## FLJ00293 (FLJ00293 protein), Homo sapiens

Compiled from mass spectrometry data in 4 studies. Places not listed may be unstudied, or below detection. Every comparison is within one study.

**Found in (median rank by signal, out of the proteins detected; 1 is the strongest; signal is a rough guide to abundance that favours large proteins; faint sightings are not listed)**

- thrombus — no. 1300 of 2300 (1 study)
- AML cells — no. 3200 of 5700 (1 study)
- blood platelets — no. 2700 of 4100 (1 study)

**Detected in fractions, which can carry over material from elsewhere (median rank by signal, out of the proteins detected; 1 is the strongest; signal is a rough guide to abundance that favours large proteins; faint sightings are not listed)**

- KG-1a cells, SMA-resistant membranes — no. 740 of 2700 (1 study)